== Gallus gallus MYO1A (Unconventional myosin-Ia) ==

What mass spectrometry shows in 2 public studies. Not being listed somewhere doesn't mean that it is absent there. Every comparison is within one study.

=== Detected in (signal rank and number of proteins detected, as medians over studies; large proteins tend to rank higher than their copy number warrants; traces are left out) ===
* chondrogenic micromass culture	#980 of 5900 (1 study)

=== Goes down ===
* day 15 vs day 1 of chondrogenic culture [chondrogenic micromass cultures from chicken embryonic limb bud chondroprogenitor cells]: 2.3× (n=3)
* day 6 vs day 1 of chondrogenic culture [chondrogenic micromass cultures from chicken embryonic limb bud chondroprogenitor cells]: 1.5× (n=3)

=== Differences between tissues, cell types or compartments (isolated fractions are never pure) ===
* migrasomes (trypsin) vs cell body [Gallus gallus embryo cells]: 1.7× higher (n=2)